**Dirigent protein (GLYMA_11G150300), Glycine max**

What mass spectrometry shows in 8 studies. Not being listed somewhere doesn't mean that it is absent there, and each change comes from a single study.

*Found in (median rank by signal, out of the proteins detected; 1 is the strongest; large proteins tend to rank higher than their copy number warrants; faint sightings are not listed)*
- alternative protein food: #430 of 4300 (1 study)
- root: #550 of 5500 (1 study)
- radicle: #540 of 3100 (1 study)
- leaf: #600 of 1800 (4 studies, 320 to 930)
- seed: #980 of 3500 (1 study)
- leaf (Glycine max with Tetranychus urticae): #480 of 840 (1 study)